== PEX8 (Peroxisomal biogenesis factor 8), Saccharomyces cerevisiae [P53248] ==

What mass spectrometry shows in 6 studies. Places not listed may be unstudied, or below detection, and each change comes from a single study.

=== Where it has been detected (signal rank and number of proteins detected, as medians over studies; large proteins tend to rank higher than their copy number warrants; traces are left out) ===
- cultured cells  no. 2500 of 4400 (3 studies, 2400 to 2900)

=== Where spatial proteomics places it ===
- peroxisome  yeast cells

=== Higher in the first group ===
- oleate vs glucose as carbon source, in whole cells of Saccharomyces cerevisiae strain BY4741: 1.7× (n=4)

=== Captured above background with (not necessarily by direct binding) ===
- Pex18-TPA pull-down vs untagged control pull-down, in IgG-Sepharose affinity purifications from oleate-grown Saccharomyces cerevisiae cells: quantified only in Pex18-TPA (n=3)